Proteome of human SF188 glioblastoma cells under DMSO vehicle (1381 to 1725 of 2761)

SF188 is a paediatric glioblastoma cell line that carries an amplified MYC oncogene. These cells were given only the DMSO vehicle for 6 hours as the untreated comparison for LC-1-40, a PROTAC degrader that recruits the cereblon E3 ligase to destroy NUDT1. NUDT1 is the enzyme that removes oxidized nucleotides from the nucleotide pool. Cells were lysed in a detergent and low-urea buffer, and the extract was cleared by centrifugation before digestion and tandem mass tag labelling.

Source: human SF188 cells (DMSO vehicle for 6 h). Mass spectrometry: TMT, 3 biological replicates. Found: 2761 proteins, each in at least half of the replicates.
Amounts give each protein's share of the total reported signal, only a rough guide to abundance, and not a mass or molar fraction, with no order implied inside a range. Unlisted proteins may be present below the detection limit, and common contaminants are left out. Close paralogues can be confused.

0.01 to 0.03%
• AARS2 (Alanine--tRNA ligase, mitochondrial) [Q5JTZ9]
• ABHD10 (Palmitoyl-protein thioesterase ABHD10, mitochondrial) [Q9NUJ1]
• ACACA (Acetyl-CoA carboxylase 1) [Q13085]
• ACAT2 (Acetyl-CoA acetyltransferase, cytosolic) [Q9BWD1]
• ACP2 (Lysosomal acid phosphatase) [P11117]
• ACSL1 (Long-chain-fatty-acid--CoA ligase 1) [P33121]
• ADGRE5 (Adhesion G protein-coupled receptor E5) [P48960]
• ADH5 (Alcohol dehydrogenase class-3) [P11766]
• ADRM1 (Proteasomal ubiquitin receptor ADRM1) [Q16186]
• ADSS2 (Adenylosuccinate synthetase isozyme 2) [P30520]
• AKAP8 (A-kinase anchor protein 8) [O43823]
• ALCAM (CD166 antigen) [Q13740]
• ALG8 (Dolichyl pyrophosphate Glc1Man9GlcNAc2 alpha-1,3-glucosyltransferase) [Q9BVK2]
• ANKLE2 (Ankyrin repeat and LEM domain-containing protein 2) [Q86XL3]
• ANP32E (Acidic leucine-rich nuclear phosphoprotein 32 family member E) [Q9BTT0]
• AP1G1 (AP-1 complex subunit gamma-1) [O43747]
• APOO (MICOS complex subunit MIC26) [Q9BUR5]
• ARF4 (ADP-ribosylation factor 4) [P18085]
• ARGLU1 (Arginine and glutamate-rich protein 1) [Q9NWB6]
• ARL2 (ADP-ribosylation factor-like protein 2) [P36404]
• ASNS (Asparagine synthetase [glutamine-hydrolyzing]) [P08243]
• ATAD1 (Outer mitochondrial transmembrane helix translocase) [Q8NBU5]
• ATL2 (Atlastin-2) [Q8NHH9]
• ATP11C (Phospholipid-transporting ATPase IG) [Q8NB49]
• ATP1B1 (Sodium/potassium-transporting ATPase subunit beta-1) [P05026]
• ATP5F1D (ATP synthase F(1) complex subunit delta, mitochondrial) [P30049]
• ATP6V1B2 (V-type proton ATPase subunit B, brain isoform) [P21281]
• ATP6V1E1 (V-type proton ATPase subunit E 1) [P36543]
• BAG2 (BAG family molecular chaperone regulator 2) [O95816]
• BAG6 (Large proline-rich protein BAG6) [P46379]
• BASP1 (Brain acid soluble protein 1) [P80723]
• BCS1L (Mitochondrial chaperone BCS1) [Q9Y276]
• BPNT1 (3'(2'),5'-bisphosphate nucleotidase 1) [O95861]
• BPNT2 (Golgi-resident adenosine 3',5'-bisphosphate 3'-phosphatase) [Q9NX62]
• BPTF (Nucleosome-remodeling factor subunit BPTF) [Q12830]
• BUD31 (Protein BUD31 homolog) [P41223]
• BYSL (Bystin) [Q13895]
• CAPZA1 (F-actin-capping protein subunit alpha-1) [P52907]
• CAPZA2 (F-actin-capping protein subunit alpha-2) [P47755]
• CBX1 (Chromobox protein homolog 1) [P83916]
• CCDC137 (Coiled-coil domain-containing protein 137) [Q6PK04]
• CCNB1 (G2/mitotic-specific cyclin-B1) [P14635]
• CD276 (CD276 antigen) [Q5ZPR3]
• CD81 (CD81 antigen) [P60033]
• CHID1 (Chitinase domain-containing protein 1) [Q9BWS9]
• CHLSN (Protein cholesin) [Q9BRJ6]
• CHP1 (Calcineurin B homologous protein 1) [Q99653]
• CKS1B (Cyclin-dependent kinases regulatory subunit 1) [P61024]
• CLIC2 (Chloride intracellular channel protein 2) [O15247]
• CMPK1 (UMP-CMP kinase) [P30085]
• CNBP (CCHC-type zinc finger nucleic acid binding protein) [P62633]
• COA3 (Cytochrome c oxidase assembly factor 3 homolog, mitochondrial) [Q9Y2R0]
• COA5 (Cytochrome c oxidase assembly factor 5) [Q86WW8]
• COPS3 (COP9 signalosome complex subunit 3) [Q9UNS2]
• COPS6 (COP9 signalosome complex subunit 6) [Q7L5N1]
• COX7A2L (Cytochrome c oxidase subunit 7A2-like, mitochondrial) [O14548]
• COX7C (Cytochrome c oxidase subunit 7C, mitochondrial) [P15954]
• CPT2 (Carnitine O-palmitoyltransferase 2, mitochondrial) [P23786]
• CSNK1A1 (Casein kinase I isoform alpha) [P48729]
• CSNK1E (Casein kinase I isoform epsilon) [P49674]
• CSTB (Cystatin-B) [P04080]
• CTNNB1 (Catenin beta-1) [P35222]
• CTSC (Dipeptidyl peptidase 1) [P53634]
• CTSS (Cathepsin S) [P25774]
• CUL1 (Cullin-1) [Q13616]
• CUL2 (Cullin-2) [Q13617]
• CUL3 (Cullin-3) [Q13618]
• DAD1 (Dolichyl-diphosphooligosaccharide--protein glycosyltransferase subunit DAD1) [P61803]
• DCAF13 (DDB1- and CUL4-associated factor 13) [Q9NV06]
• DDX50 (ATP-dependent RNA helicase DDX50) [Q9BQ39]
• DDX51 (ATP-dependent RNA helicase DDX51) [Q8N8A6]
• DDX52 (Probable ATP-dependent RNA helicase DDX52) [Q9Y2R4]
• DHCR7 (7-dehydrocholesterol reductase) [Q9UBM7]
• DHRS7B (Dehydrogenase/reductase SDR family member 7B) [Q6IAN0]
• DHTKD1 (2-oxoadipate dehydrogenase complex component E1) [Q96HY7]
• DHX16 (Pre-mRNA-splicing factor ATP-dependent RNA helicase DHX16) [O60231]
• DHX37 (Probable ATP-dependent RNA helicase DHX37) [Q8IY37]
• DNAJC5 (DnaJ homolog subfamily C member 5) [Q9H3Z4]
• DNM1L (Dynamin-1-like protein) [O00429]
• DNM2 (Dynamin-2) [P50570]
• DPAGT1 (UDP-N-acetylglucosamine--dolichyl-phosphate N-acetylglucosaminephosphotransferase) [Q9H3H5]
• DPYSL2 (Dihydropyrimidinase-related protein 2) [Q16555]
• DUT (Deoxyuridine 5'-triphosphate nucleotidohydrolase, mitochondrial) [P33316]
• ECPAS (Proteasome adapter and scaffold protein ECM29) [Q5VYK3]
• EDIL3 (EGF-like repeat and discoidin I-like domain-containing protein 3) [O43854]
• ELOA (Elongin-A) [Q14241]
• ENG (Endoglin) [P17813]
• ERGIC3 (Endoplasmic reticulum-Golgi intermediate compartment protein 3) [Q9Y282]
• ERLIN1 (Erlin-1) [O75477]
• ERLIN2 (Erlin-2) [O94905]
• EXOSC7 (Exosome complex component RRP42) [Q15024]
• FADS1 (Acyl-CoA (8-3)-desaturase) [O60427]
• FAM136A (Protein FAM136A) [Q96C01]
• FAM3C (Protein FAM3C) [Q92520]
• FARSA (Phenylalanine--tRNA ligase alpha subunit) [Q9Y285]
• FERMT2 (Fermitin family homolog 2) [Q96AC1]
• FKBP1A (Peptidyl-prolyl cis-trans isomerase FKBP1A) [P62942]
• FKBP3 (Peptidyl-prolyl cis-trans isomerase FKBP3) [Q00688]
• FLAD1 (FAD synthase) [Q8NFF5]
• FLII (Protein flightless-1 homolog) [Q13045]
• FLOT1 (Flotillin-1) [O75955]
• GADD45GIP1 (Large ribosomal subunit protein mL64) [Q8TAE8]
• GALNT7 (N-acetylgalactosaminyltransferase 7) [Q86SF2]
• GAR1 (H/ACA ribonucleoprotein complex subunit 1) [Q9NY12]
• GATD3 (Glutamine amidotransferase-like class 1 domain-containing protein 3, mitochondrial) [P0DPI2]
• GCDH (Glutaryl-CoA dehydrogenase, mitochondrial) [Q92947]
• GGH (Gamma-glutamyl hydrolase) [Q92820]
• GNA13 (Guanine nucleotide-binding protein subunit alpha-13) [Q14344]
• GNB1 (Guanine nucleotide-binding protein G(I)/G(S)/G(T) subunit beta-1) [P62873]
• GNG5 (Guanine nucleotide-binding protein G(I)/G(S)/G(O) subunit gamma-5) [P63218]
• GPS1 (COP9 signalosome complex subunit 1) [Q13098]
• GPX1 (Glutathione peroxidase 1) [P07203]
• GPX8 (Probable glutathione peroxidase 8) [Q8TED1]
• GRN (Progranulin) [P28799]
• GSS (Glutathione synthetase) [P48637]
• GTF2F2 (General transcription factor IIF subunit 2) [P13984]
• GTF3C2 (General transcription factor 3C polypeptide 2) [Q8WUA4]
• GTF3C4 (General transcription factor 3C polypeptide 4) [Q9UKN8]
• HAX1 (HCLS1-associated protein X-1) [O00165]
• HEXA (Beta-hexosaminidase subunit alpha) [P06865]
• HGS (Hepatocyte growth factor-regulated tyrosine kinase substrate) [O14964]
• HMGCL (Hydroxymethylglutaryl-CoA lyase, mitochondrial) [P35914]
• HNRNPLL (Heterogeneous nuclear ribonucleoprotein L-like) [Q8WVV9]
• HSD17B11 (Estradiol 17-beta-dehydrogenase 11) [Q8NBQ5]
• IDH3G (Isocitrate dehydrogenase [NAD] subunit gamma, mitochondrial) [P51553]
• IL6ST (Interleukin-6 receptor subunit beta) [P40189]
• ILVBL (2-hydroxyacyl-CoA lyase 2) [A1L0T0]
• IMP3 (U3 small nucleolar ribonucleoprotein protein IMP3) [Q9NV31]
• INTS3 (Integrator complex subunit 3) [Q68E01]
• IPO9 (Importin-9) [Q96P70]
• ISG15 (Ubiquitin-like protein ISG15) [P05161]
• ITGB3 (Integrin beta-3) [P05106]
• ITPR3 (Inositol 1,4,5-trisphosphate-gated calcium channel ITPR3) [Q14573]
• JUNB (Transcription factor JunB) [P17275]
• KLC1 (Kinesin light chain 1) [Q07866]
• KNOP1 (Lysine-rich nucleolar protein 1) [Q1ED39]
• KPNA4 (Importin subunit alpha-3) [O00629]
• LAMTOR1 (Ragulator complex protein LAMTOR1) [Q6IAA8]
• LARS2 (Leucine--tRNA ligase, mitochondrial) [Q15031]
• LCLAT1 (Lysocardiolipin acyltransferase 1) [Q6UWP7]
• LEMD2 (LEM domain-containing protein 2) [Q8NC56]
• LIG3 (DNA ligase 3) [P49916]
• LIN7C (Protein lin-7 homolog C) [Q9NUP9]
• LLPH (Protein LLP homolog) [Q9BRT6]
• LNPEP (Leucyl-cystinyl aminopeptidase) [Q9UIQ6]
• LOXL2 (Lysyl oxidase homolog 2) [Q9Y4K0]
• LPCAT2 (Lysophosphatidylcholine acyltransferase 2) [Q7L5N7]
• LRRC47 (Leucine-rich repeat-containing protein 47) [Q8N1G4]
• LSG1 (Large subunit GTPase 1 homolog) [Q9H089]
• LSM8 (U6 snRNA-associated Sm-like protein LSm8) [O95777]
• LUC7L (Putative RNA-binding protein Luc7-like 1) [Q9NQ29]
• MAGT1 (Dolichyl-diphosphooligosaccharide--protein glycosyltransferase subunit MAGT1) [Q9H0U3]
• MBD3 (Methyl-CpG-binding domain protein 3) [O95983]
• MBOAT7 (Membrane-bound acylglycerophosphatidylinositol O-acyltransferase MBOAT7) [Q96N66]
• MDN1 (Midasin) [Q9NU22]
• METAP1 (Methionine aminopeptidase 1) [P53582]
• METAP2 (Methionine aminopeptidase 2) [P50579]
• MFN2 (Mitofusin-2) [O95140]
• MGST3 (Glutathione S-transferase 3, mitochondrial) [O14880]
• MICOS13 (MICOS complex subunit MIC13) [Q5XKP0]
• MICU1 (Calcium uptake protein 1, mitochondrial) [Q9BPX6]
• MIPEP (Mitochondrial intermediate peptidase) [Q99797]
• MPZL1 (Myelin protein zero-like protein 1) [O95297]
• MTPN (Myotrophin) [P58546]
• MTX1 (Metaxin-1) [Q13505]
• MYCBP (c-Myc-binding protein) [Q99417]
• NAA15 (N-alpha-acetyltransferase 15, NatA auxiliary subunit) [Q9BXJ9]
• NAA50 (N-alpha-acetyltransferase 50) [Q9GZZ1]
• NCKAP1 (Nck-associated protein 1) [Q9Y2A7]
• NDC1 (Nucleoporin NDC1) [Q9BTX1]
• NDUFA13 (NADH dehydrogenase [ubiquinone] 1 alpha subcomplex subunit 13) [Q9P0J0]
• NDUFA5 (NADH dehydrogenase [ubiquinone] 1 alpha subcomplex subunit 5) [Q16718]
• NDUFB10 (NADH dehydrogenase [ubiquinone] 1 beta subcomplex subunit 10) [O96000]
• NDUFB4 (NADH dehydrogenase [ubiquinone] 1 beta subcomplex subunit 4) [O95168]
• NDUFB7 (NADH dehydrogenase [ubiquinone] 1 beta subcomplex subunit 7) [P17568]
• NDUFS5 (NADH dehydrogenase [ubiquinone] iron-sulfur protein 5) [O43920]
• NDUFS6 (NADH dehydrogenase [ubiquinone] iron-sulfur protein 6, mitochondrial) [O75380]
• NDUFS8 (NADH dehydrogenase [ubiquinone] iron-sulfur protein 8, mitochondrial) [O00217]
• NELFCD (Negative elongation factor C/D) [Q8IXH7]
• NENF (Neudesin) [Q9UMX5]
• NFU1 (NFU1 iron-sulfur cluster scaffold homolog, mitochondrial) [Q9UMS0]
• NIPSNAP2 (Protein NipSnap homolog 2) [O75323]
• NMT1 (Glycylpeptide N-tetradecanoyltransferase 1) [P30419]
• NOL7 (U3 small nucleolar RNA-associated protein NOL7) [Q9UMY1]
• NOL9 (Polynucleotide 5'-hydroxyl-kinase NOL9) [Q5SY16]
• NPTN (Neuroplastin) [Q9Y639]
• NUP85 (Nuclear pore complex protein Nup85) [Q9BW27]
• OGT (UDP-N-acetylglucosamine--peptide N-acetylglucosaminyltransferase 110 kDa subunit) [O15294]
• OTUB1 (Ubiquitin thioesterase OTUB1) [Q96FW1]
• P3H2 (Prolyl 3-hydroxylase 2) [Q8IVL5]
• P3H3 (Prolyl 3-hydroxylase 3) [Q8IVL6]
• P3H4 (Endoplasmic reticulum protein SC65) [Q92791]
• P4HA2 (Prolyl 4-hydroxylase subunit alpha-2) [O15460]
• PACSIN2 (Protein kinase C and casein kinase substrate in neurons protein 2) [Q9UNF0]
• PAFAH1B3 (Platelet-activating factor acetylhydrolase IB subunit alpha1) [Q15102]
• PAM16 (Mitochondrial import inner membrane translocase subunit TIM16) [Q9Y3D7]
• PARN (Poly(A)-specific ribonuclease PARN) [O95453]
• PARVA (Alpha-parvin) [Q9NVD7]
• PBRM1 (Protein polybromo-1) [Q86U86]
• PCK2 (Phosphoenolpyruvate carboxykinase [GTP], mitochondrial) [Q16822]
• PCLAF (PCNA-associated factor) [Q15004]
• PCYOX1 (Prenylcysteine oxidase 1) [Q9UHG3]
• PDCD5 (Programmed cell death protein 5) [O14737]
• PDHX (Pyruvate dehydrogenase protein X component, mitochondrial) [O00330]
• PDPR (Pyruvate dehydrogenase phosphatase regulatory subunit, mitochondrial) [Q8NCN5]
• PEA15 (Astrocytic phosphoprotein PEA-15) [Q15121]
• PFDN1 (Prefoldin subunit 1) [O60925]
• PFKM (ATP-dependent 6-phosphofructokinase, muscle type) [P08237]
• PHC2 (Polyhomeotic-like protein 2) [Q8IXK0]
• PHF6 (PHD finger protein 6) [Q8IWS0]
• PI4K2A (Phosphatidylinositol 4-kinase type 2-alpha) [Q9BTU6]
• PIGT (GPI-anchor transamidase component PIGT) [Q969N2]
• PIP4K2A (Phosphatidylinositol 5-phosphate 4-kinase type-2 alpha) [P48426]
• PITPNB (Phosphatidylinositol transfer protein beta isoform) [P48739]
• PLA2G4A (Cytosolic phospholipase A2) [P47712]
• PLBD2 (Putative phospholipase B-like 2) [Q8NHP8]
• PLD3 (5'-3' exonuclease PLD3) [Q8IV08]
• POLR1G (DNA-directed RNA polymerase I subunit RPA34) [O15446]
• POLR2C (DNA-directed RNA polymerase II subunit RPB3) [P19387]
• PPP1CB (Serine/threonine-protein phosphatase PP1-beta catalytic subunit) [P62140]
• PRRC1 (Protein PRRC1) [Q96M27]
• PSMB5 (Proteasome subunit beta type-5) [P28074]
• PTDSS1 (Phosphatidylserine synthase 1) [P48651]
• PTTG1IP (Pituitary tumor-transforming gene 1 protein-interacting protein) [P53801]
• PUS7 (Pseudouridylate synthase 7 homolog) [Q96PZ0]
• PWP1 (Periodic tryptophan protein 1 homolog) [Q13610]
• RAB1B (Ras-related protein Rab-1B) [Q9H0U4]
• RAB21 (Ras-related protein Rab-21) [Q9UL25]
• RAB9A (Ras-related protein Rab-9A) [P51151]
• RAP1A (Ras-related protein Rap-1A) [P62834]
• RAVER1 (Ribonucleoprotein PTB-binding 1) [Q8IY67]
• RBBP6 (E3 ubiquitin-protein ligase RBBP6) [Q7Z6E9]
• RBM12 (RNA-binding protein 12) [Q9NTZ6]
• RBM22 (Pre-mRNA-splicing factor RBM22) [Q9NW64]
• RBM34 (RNA-binding protein 34) [P42696]
• RBM42 (RNA-binding protein 42) [Q9BTD8]
• RCN3 (Reticulocalbin-3) [Q96D15]
• RER1 (Protein RER1) [O15258]
• REXO2 (Oligoribonuclease, mitochondrial) [Q9Y3B8]
• RFT1 (Man(5)GlcNAc(2)-PP-dolichol translocation protein RFT1) [Q96AA3]
• RHOG (Rho-related GTP-binding protein RhoG) [P84095]
• RIOX2 (Ribosomal oxygenase 2) [Q8IUF8]
• RMDN3 (Regulator of microtubule dynamics protein 3) [Q96TC7]
• RNF40 (E3 ubiquitin-protein ligase BRE1B) [O75150]
• RNPEP (Aminopeptidase B) [Q9H4A4]
• RP2 (Protein XRP2) [O75695]
• RPRD1B (Regulation of nuclear pre-mRNA domain-containing protein 1B) [Q9NQG5]
• RPRD2 (Regulation of nuclear pre-mRNA domain-containing protein 2) [Q5VT52]
• RPS19BP1 (Active regulator of SIRT1) [Q86WX3]
• RRP8 (Ribosomal RNA-processing protein 8) [O43159]
• SCAF8 (SR-related and CTD-associated factor 8) [Q9UPN6]
• SCAMP3 (Secretory carrier-associated membrane protein 3) [O14828]
• SDHD (Succinate dehydrogenase [ubiquinone] cytochrome b small subunit, mitochondrial) [O14521]
• SEC13 (Protein SEC13 homolog) [P55735]
• SEPTIN11 (Septin-11) [Q9NVA2]
• SH3BP4 (SH3 domain-binding protein 4) [Q9P0V3]
• SLC16A1 (Monocarboxylate transporter 1) [P53985]
• SLC25A1 (Tricarboxylate transport protein, mitochondrial) [P53007]
• SLC39A14 (Metal cation symporter ZIP14) [Q15043]
• SMARCB1 (SWI/SNF-related matrix-associated actin-dependent regulator of chromatin subfamily B member 1) [Q12824]
• SMARCE1 (SWI/SNF-related matrix-associated actin-dependent regulator of chromatin subfamily E member 1) [Q969G3]
• SMN1 (Survival motor neuron protein) [Q16637]
• SNRPC (U1 small nuclear ribonucleoprotein C) [P09234]
• SNRPD1 (Small nuclear ribonucleoprotein Sm D1) [P62314]
• SNRPF (Small nuclear ribonucleoprotein F) [P62306]
• SOAT1 (Sterol O-acyltransferase 1) [P35610]
• SOD1 (Superoxide dismutase [Cu-Zn]) [P00441]
• SQSTM1 (Sequestosome-1) [Q13501]
• SREK1 (Splicing regulatory glutamine/lysine-rich protein 1) [Q8WXA9]
• SRP54 (Signal recognition particle subunit SRP54) [P61011]
• SRP72 (Signal recognition particle subunit SRP72) [O76094]
• SRSF5 (Serine/arginine-rich splicing factor 5) [Q13243]
• STAM (Signal transducing adapter molecule 1) [Q92783]
• SUN2 (SUN domain-containing protein 2) [Q9UH99]
• SURF4 (Surfeit locus protein 4) [O15260]
• SYPL1 (Synaptophysin-like protein 1) [Q16563]
• TAF15 (TATA-binding protein-associated factor 2N) [Q92804]
• TEX10 (Testis-expressed protein 10) [Q9NXF1]
• THOC5 (THO complex subunit 5) [Q13769]
• THOC6 (THO complex subunit 6) [Q86W42]
• TIMM10 (Mitochondrial import inner membrane translocase subunit Tim10) [P62072]
• TIMM23 (Mitochondrial import inner membrane translocase subunit Tim23) [O14925]
• TIMMDC1 (Complex I assembly factor TIMMDC1, mitochondrial) [Q9NPL8]
• TJP1 (Tight junction protein 1) [Q07157]
• TM9SF2 (Transmembrane 9 superfamily member 2) [Q99805]
• TM9SF3 (Transmembrane 9 superfamily member 3) [Q9HD45]
• TMA16 (Translation machinery-associated protein 16) [Q96EY4]
• TMCO1 (Calcium load-activated calcium channel) [Q9UM00]
• TMED4 (Transmembrane emp24 domain-containing protein 4) [Q7Z7H5]
• TMEM167A (Protein kish-A) [Q8TBQ9]
• TMOD3 (Tropomodulin-3) [Q9NYL9]
• TMX2 (Thioredoxin-related transmembrane protein 2) [Q9Y320]
• TOMM20 (Mitochondrial import receptor subunit TOM20 homolog) [Q15388]
• TOX4 (TOX high mobility group box family member 4) [O94842]
• TPM1 (Tropomyosin alpha-1 chain) [P09493]
• TRIP13 (Pachytene checkpoint protein 2 homolog) [Q15645]
• TSPAN3 (Tetraspanin-3) [O60637]
• TSPAN6 (Tetraspanin-6) [O43657]
• TTYH3 (Protein tweety homolog 3) [Q9C0H2]
• TUBB6 (Tubulin beta-6 chain) [Q9BUF5]
• TWF1 (Twinfilin-1) [Q12792]
• TXNDC17 (Thioredoxin domain-containing protein 17) [Q9BRA2]
• UBA6 (Ubiquitin-like modifier-activating enzyme 6) [A0AVT1]
• UBE2G2 (Ubiquitin-conjugating enzyme E2 G2) [P60604]
• UBE2M (NEDD8-conjugating enzyme Ubc12) [P61081]
• UBL4A (Ubiquitin-like protein 4A) [P11441]
• UFL1 (E3 UFM1-protein ligase 1) [O94874]
• UNC45A (Protein unc-45 homolog A) [Q9H3U1]
• UQCRH (Cytochrome b-c1 complex subunit 6, mitochondrial) [P07919]
• USP5 (Ubiquitin carboxyl-terminal hydrolase 5) [P45974]
• USP9X (Ubiquitin carboxyl-terminal hydrolase 9X) [Q93008]
• UTP3 (Something about silencing protein 10) [Q9NQZ2]
• VRK1 (Serine/threonine-protein kinase VRK1) [Q99986]
• WDFY1 (WD repeat and FYVE domain-containing protein 1) [Q8IWB7]
• WDR33 (pre-mRNA 3' end processing protein WDR33) [Q9C0J8]
• WTAP (Pre-mRNA-splicing regulator WTAP) [Q15007]
• XPNPEP3 (Xaa-Pro aminopeptidase 3) [Q9NQH7]
• XPO5 (Exportin-5) [Q9HAV4]
• ZC3H14 (Zinc finger CCCH domain-containing protein 14) [Q6PJT7]
• ZC3HC1 (Zinc finger C3HC-type protein 1) [Q86WB0]

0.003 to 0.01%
• ARF6 (ADP-ribosylation factor 6) [P62330]
• ARMCX3 (Armadillo repeat-containing X-linked protein 3) [Q9UH62]
• CAST (Calpastatin) [P20810]
• CD109 (CD109 antigen) [Q6YHK3]
• CDC123 (Translation initiation factor eIF2 assembly protein) [O75794]
• CISD1 (CDGSH iron-sulfur domain-containing protein 1) [Q9NZ45]
• CLPTM1L (Lipid scramblase CLPTM1L) [Q96KA5]
• CMSS1 (Protein CMSS1) [Q9BQ75]
• DHRS7 (Dehydrogenase/reductase SDR family member 7) [Q9Y394]
• DNAJC19 (Mitochondrial import inner membrane translocase subunit TIM14) [Q96DA6]
• ECSIT (Evolutionarily conserved signaling intermediate in Toll pathway, mitochondrial) [Q9BQ95]
• GHITM (Growth hormone-inducible transmembrane protein) [Q9H3K2]
• GNG4 (Guanine nucleotide-binding protein G(I)/G(S)/G(O) subunit gamma-4) [P50150]
• KIF23 (Kinesin-like protein KIF23) [Q02241]
• LAMTOR3 (Ragulator complex protein LAMTOR3) [Q9UHA4]
• MECR (Enoyl-[acyl-carrier-protein] reductase, mitochondrial) [Q9BV79]
• MRI1 (Methylthioribose-1-phosphate isomerase) [Q9BV20]
• NDUFA2 (NADH dehydrogenase [ubiquinone] 1 alpha subcomplex subunit 2) [O43678]
• PLAA (Phospholipase A-2-activating protein) [Q9Y263]
• SAP30BP (SAP30-binding protein) [Q9UHR5]
• SNX12 (Sorting nexin-12) [Q9UMY4]
• SNX3 (Sorting nexin-3) [O60493]
• STIM1 (Stromal interaction molecule 1) [Q13586]
• UCK2 (Uridine-cytidine kinase 2) [Q9BZX2]
• XRCC1 (DNA repair protein XRCC1) [P18887]